# Lipopolysaccharide export system protein LptA (lptA) in Cupriavidus metallidurans

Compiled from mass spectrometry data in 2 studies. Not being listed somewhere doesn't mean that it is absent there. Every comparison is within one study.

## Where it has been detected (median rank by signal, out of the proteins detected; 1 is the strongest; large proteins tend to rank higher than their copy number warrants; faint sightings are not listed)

• cultured cells  rank 1300 of 1900 (2 studies, 1200 to 1300)

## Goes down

• copper ions (3 days) vs untreated, in Cupriavidus metallidurans CH34 cells in mineral water: 4.1x (n=3)
• copper ions (4 days) vs untreated, in Cupriavidus metallidurans CH34 cells in mineral water: 4.8x (n=3)